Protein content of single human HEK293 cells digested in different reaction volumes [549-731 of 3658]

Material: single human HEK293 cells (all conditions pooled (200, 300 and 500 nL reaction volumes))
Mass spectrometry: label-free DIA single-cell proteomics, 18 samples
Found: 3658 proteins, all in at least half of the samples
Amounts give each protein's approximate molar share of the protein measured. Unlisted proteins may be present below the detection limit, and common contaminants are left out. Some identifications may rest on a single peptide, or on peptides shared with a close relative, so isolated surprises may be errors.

| Gene | Description | Abundance (%) |
| --- | --- | --- |
| MRPL11 | Large ribosomal subunit protein uL11m | 0.023 |
| CHMP2A | Charged multivesicular body protein 2a | 0.023 |
| FEN1 | Flap endonuclease 1 | 0.023 |
| ADSL | Adenylosuccinate lyase | 0.023 |
| SYNGR2 | Synaptogyrin-2 | 0.023 |
| MYDGF | Myeloid-derived growth factor | 0.023 |
| VPS29 | Vacuolar protein sorting-associated protein 29 | 0.023 |
| PCNP | PEST proteolytic signal-containing nuclear protein | 0.023 |
| TIMM50 | Mitochondrial import inner membrane translocase subunit TIM50 | 0.023 |
| CTPS1 | CTP synthase 1 | 0.022 |
| MTHFD2 | Bifunctional methylenetetrahydrofolate dehydrogenase/cyclohydrolase, mitochondrial | 0.022 |
| ACTR2 | Actin-related protein 2 | 0.022 |
| MCM6 | DNA replication licensing factor MCM6 | 0.022 |
| PRMT5 | Protein arginine N-methyltransferase 5 | 0.022 |
| DHX15 | ATP-dependent RNA helicase DHX15 | 0.022 |
| C11orf98 | Uncharacterized protein C11orf98 | 0.022 |
| CHMP1A | Charged multivesicular body protein 1a | 0.022 |
| DFFA | DNA fragmentation factor subunit alpha | 0.022 |
| SEPTIN11 | Septin-11 | 0.022 |
| AIMP1 | Aminoacyl tRNA synthase complex-interacting multifunctional protein 1 | 0.022 |
| S100A8 | Protein S100-A8 | 0.022 |
| CPSF7 | Cleavage and polyadenylation specificity factor subunit 7 | 0.022 |
| ARL8B | ADP-ribosylation factor-like protein 8B | 0.022 |
| GANAB | Neutral alpha-glucosidase AB | 0.022 |
| TECR | Very-long-chain enoyl-CoA reductase | 0.022 |
| RBM4 | RNA-binding protein 4 | 0.022 |
| PSMA5 | Proteasome subunit alpha type-5 | 0.021 |
| POLR2L | DNA-directed RNA polymerases I, II, and III subunit RPABC5 | 0.021 |
| ETF1 | Eukaryotic peptide chain release factor subunit 1 | 0.021 |
| GMPS | GMP synthase [glutamine-hydrolyzing] | 0.021 |
| LMNB2 | Lamin-B2 | 0.021 |
| RPS5 | Small ribosomal subunit protein uS7 | 0.021 |
| ILKAP | Integrin-linked kinase-associated serine/threonine phosphatase 2C | 0.021 |
| CDK1 | Cyclin-dependent kinase 1 | 0.021 |
| ABCF1 | ATP-binding cassette sub-family F member 1 | 0.021 |
| COPE | Coatomer subunit epsilon | 0.021 |
| DHCR7 | 7-dehydrocholesterol reductase | 0.021 |
| NOP10 | H/ACA ribonucleoprotein complex subunit 3 | 0.021 |
| PSMA4 | Proteasome subunit alpha type-4 | 0.021 |
| GSPT1 | Eukaryotic peptide chain release factor GTP-binding subunit ERF3A | 0.021 |
| PTRHD1 | Putative peptidyl-tRNA hydrolase PTRHD1 | 0.021 |
| ZG16B | Pancreatic adenocarcinoma up-regulated factor | 0.021 |
| SH3BGRL3 | SH3 domain-binding glutamic acid-rich-like protein 3 | 0.021 |
| NDUFAF3 | NADH dehydrogenase [ubiquinone] 1 alpha subcomplex assembly factor 3 | 0.021 |
| WASL | Actin nucleation-promoting factor WASL | 0.021 |
| TCEA1 | Transcription elongation factor A protein 1 | 0.021 |
| GNAI2 | Guanine nucleotide-binding protein G(i) subunit alpha-2 | 0.021 |
| PRMT1 | Protein arginine N-methyltransferase 1 | 0.021 |
| HSD17B4 | Peroxisomal multifunctional enzyme type 2 | 0.02 |
| GARS1 | Glycine--tRNA ligase | 0.02 |
| CS | Citrate synthase, mitochondrial | 0.02 |
| COA3 | Cytochrome c oxidase assembly factor 3 homolog, mitochondrial | 0.02 |
| LYVE1 | Lymphatic vessel endothelial hyaluronic acid receptor 1 | 0.02 |
| IARS1 | Isoleucine--tRNA ligase, cytoplasmic | 0.02 |
| ERP44 | Endoplasmic reticulum resident protein 44 | 0.02 |
| RPL37A | Large ribosomal subunit protein eL43 | 0.02 |
| UCK2 | Uridine-cytidine kinase 2 | 0.02 |
| RALA | Ras-related protein Ral-A | 0.02 |
| HNRNPA0 | Heterogeneous nuclear ribonucleoprotein A0 | 0.02 |
| RAD23B | UV excision repair protein RAD23 homolog B | 0.02 |
| PSME1 | Proteasome activator complex subunit 1 | 0.02 |
| NUCKS1 | Nuclear ubiquitous casein and cyclin-dependent kinase substrate 1 | 0.02 |
| GART | Trifunctional purine biosynthetic protein adenosine-3 | 0.02 |
| MRPS7 | Small ribosomal subunit protein uS7m | 0.02 |
| MRPL41 | Large ribosomal subunit protein mL41 | 0.02 |
| PABPN1 | Polyadenylate-binding protein 2 | 0.02 |
| RPS17 | Small ribosomal subunit protein eS17 | 0.02 |
| MYCBP | c-Myc-binding protein | 0.02 |
| WDR1 | WD repeat-containing protein 1 | 0.02 |
| NDUFC2 | NADH dehydrogenase [ubiquinone] 1 subunit C2 | 0.02 |
| NAT10 | RNA cytidine acetyltransferase | 0.02 |
| ATXN2L | Ataxin-2-like protein | 0.02 |
| FARSB | Phenylalanine--tRNA ligase beta subunit | 0.02 |
| OAT | Ornithine aminotransferase, mitochondrial | 0.02 |
| EIF5 | Eukaryotic translation initiation factor 5 | 0.02 |
| NDUFB10 | NADH dehydrogenase [ubiquinone] 1 beta subcomplex subunit 10 | 0.02 |
| AHSA1 | Activator of 90 kDa heat shock protein ATPase homolog 1 | 0.02 |
| ATP6V1E1 | V-type proton ATPase subunit E 1 | 0.02 |
| CYC1 | Cytochrome c1, heme protein, mitochondrial | 0.02 |
| GTPBP4 | GTP-binding protein 4 | 0.019 |
| STT3A | Dolichyl-diphosphooligosaccharide--protein glycosyltransferase subunit STT3A | 0.019 |
| COPA | Coatomer subunit alpha | 0.019 |
| PGLS | 6-phosphogluconolactonase | 0.019 |
| LYPLA1 | Acyl-protein thioesterase 1 | 0.019 |
| TBCB | Tubulin-folding cofactor B | 0.019 |
| FH | Fumarate hydratase, mitochondrial | 0.019 |
| NUTF2 | Nuclear transport factor 2 | 0.019 |
| ATP5ME | ATP synthase F(0) complex subunit e, mitochondrial | 0.019 |
| SF3A1 | Splicing factor 3A subunit 1 | 0.019 |
| GPS1 | COP9 signalosome complex subunit 1 | 0.019 |
| ATP5MJ | ATP synthase F(0) complex subunit j, mitochondrial | 0.019 |
| TPD52L2 | Tumor protein D54 | 0.019 |
| EXOSC2 | Exosome complex component RRP4 | 0.019 |
| TARDBP | TAR DNA-binding protein 43 | 0.019 |
| ACTL6A | Actin-like protein 6A | 0.019 |
| S100A10 | Protein S100-A10 | 0.019 |
| SEC11A | Signal peptidase complex catalytic subunit SEC11A | 0.019 |
| POLR1C | DNA-directed RNA polymerases I and III subunit RPAC1 | 0.019 |
| CPNE1 | Copine-1 | 0.019 |
| PSMD6 | 26S proteasome non-ATPase regulatory subunit 6 | 0.019 |
| TOMM22 | Mitochondrial import receptor subunit TOM22 homolog | 0.019 |
| APMAP | Adipocyte plasma membrane-associated protein | 0.019 |
| DDX47 | Probable ATP-dependent RNA helicase DDX47 | 0.019 |
| PSMD7 | 26S proteasome non-ATPase regulatory subunit 7 | 0.019 |
| POLE3 | DNA polymerase epsilon subunit 3 | 0.019 |
| DLST | Dihydrolipoyllysine-residue succinyltransferase component of 2-oxoglutarate dehydrogenase complex, mitochondrial | 0.019 |
| CYB5A | Cytochrome b5 | 0.019 |
| CKMT1A | Creatine kinase U-type, mitochondrial | 0.019 |
| SNRNP27 | U4/U6.U5 small nuclear ribonucleoprotein 27 kDa protein | 0.018 |
| DNAJA1 | DnaJ homolog subfamily A member 1 | 0.018 |
| MCTS1 | Malignant T-cell-amplified sequence 1 | 0.018 |
| RAB10 | Ras-related protein Rab-10 | 0.018 |
| TOP1 | DNA topoisomerase 1 | 0.018 |
| CSNK2A1 | Casein kinase II subunit alpha | 0.018 |
| TXLNA | Alpha-taxilin | 0.018 |
| EIF3J | Eukaryotic translation initiation factor 3 subunit J | 0.018 |
| CSTF2 | Cleavage stimulation factor subunit 2 | 0.018 |
| NR4A3 | Nuclear receptor subfamily 4 group A member 3 | 0.018 |
| RPA3 | Replication protein A 14 kDa subunit | 0.018 |
| ADI1 | Acireductone dioxygenase | 0.018 |
| DNAJC7 | DnaJ homolog subfamily C member 7 | 0.018 |
| CTTN | Src substrate cortactin | 0.018 |
| PSMD2 | 26S proteasome non-ATPase regulatory subunit 2 | 0.018 |
| LUC7L | Putative RNA-binding protein Luc7-like 1 | 0.018 |
| SUGT1 | Protein SGT1 homolog | 0.018 |
| HADHB | Trifunctional enzyme subunit beta, mitochondrial | 0.018 |
| PGAM5 | Serine/threonine-protein phosphatase PGAM5, mitochondrial | 0.018 |
| PBDC1 | Protein PBDC1 | 0.018 |
| CFDP1 | Craniofacial development protein 1 | 0.018 |
| GAR1 | H/ACA ribonucleoprotein complex subunit 1 | 0.018 |
| COX6B1 | Cytochrome c oxidase subunit 6B1 | 0.018 |
| LGALS7 | Galectin-7 | 0.018 |
| LIN7C | Protein lin-7 homolog C | 0.018 |
| UBE2I | SUMO-conjugating enzyme UBC9 | 0.018 |
| HEBP1 | Heme-binding protein 1 | 0.018 |
| TUBB2B | Tubulin beta-2B chain | 0.018 |
| DNAJC9 | DnaJ homolog subfamily C member 9 | 0.018 |
| PPP1R8 | Nuclear inhibitor of protein phosphatase 1 | 0.018 |
| TARS1 | Threonine--tRNA ligase 1, cytoplasmic | 0.018 |
| OCIAD1 | OCIA domain-containing protein 1 | 0.018 |
| LYZ | Lysozyme C | 0.018 |
| HP1BP3 | Heterochromatin protein 1-binding protein 3 | 0.018 |
| HSPH1 | Heat shock protein 105 kDa | 0.018 |
| SNW1 | SNW domain-containing protein 1 | 0.018 |
| THOC3 | THO complex subunit 3 | 0.018 |
| PCBP1 | Poly(rC)-binding protein 1 | 0.018 |
| MAPK1 | Mitogen-activated protein kinase 1 | 0.018 |
| ARL2 | ADP-ribosylation factor-like protein 2 | 0.017 |
| COX7A2 | Cytochrome c oxidase subunit 7A2, mitochondrial | 0.017 |
| VRK1 | Serine/threonine-protein kinase VRK1 | 0.017 |
| LBR | Delta(14)-sterol reductase LBR | 0.017 |
| CBR1 | Carbonyl reductase [NADPH] 1 | 0.017 |
| SOD1 | Superoxide dismutase [Cu-Zn] | 0.017 |
| NOLC1 | Nucleolar and coiled-body phosphoprotein 1 | 0.017 |
| RRM1 | Ribonucleoside-diphosphate reductase large subunit | 0.017 |
| NTMT1 | N-terminal Xaa-Pro-Lys N-methyltransferase 1 | 0.017 |
| COL1A1 | Collagen alpha-1(I) chain | 0.017 |
| GFM1 | Elongation factor G, mitochondrial | 0.017 |
| C1D | Nuclear nucleic acid-binding protein C1D | 0.017 |
| TMEM33 | Transmembrane protein 33 | 0.017 |
| HMGN4 | High mobility group nucleosome-binding domain-containing protein 4 | 0.017 |
| LMNA | Prelamin-A/C | 0.017 |
| SLC25A10 | Mitochondrial dicarboxylate carrier | 0.017 |
| CD2BP2 | CD2 antigen cytoplasmic tail-binding protein 2 | 0.017 |
| MRPL58 | Large ribosomal subunit protein mL62 | 0.017 |
| CMPK1 | UMP-CMP kinase | 0.017 |
| ZNF207 | BUB3-interacting and GLEBS motif-containing protein ZNF207 | 0.017 |
| ANXA11 | Annexin A11 | 0.017 |
| DHX9 | ATP-dependent RNA helicase A | 0.017 |
| PAFAH1B3 | Platelet-activating factor acetylhydrolase IB subunit alpha1 | 0.017 |
| OSTF1 | Osteoclast-stimulating factor 1 | 0.017 |
| UBXN1 | UBX domain-containing protein 1 | 0.017 |
| TMEM167A | Protein kish-A | 0.016 |
| RNH1 | Ribonuclease inhibitor | 0.016 |
| NDUFB3 | NADH dehydrogenase [ubiquinone] 1 beta subcomplex subunit 3 | 0.016 |
| HMGA1 | High mobility group protein HMG-I/HMG-Y | 0.016 |
| BYSL | Bystin | 0.016 |
| ALDH18A1 | Delta-1-pyrroline-5-carboxylate synthase | 0.016 |
| MRPS22 | Small ribosomal subunit protein mS22 | 0.016 |
| DRG1 | Developmentally-regulated GTP-binding protein 1 | 0.016 |
| PPID | Peptidyl-prolyl cis-trans isomerase D | 0.016 |
| COPS2 | COP9 signalosome complex subunit 2 | 0.016 |
| PDCL3 | Phosducin-like protein 3 | 0.016 |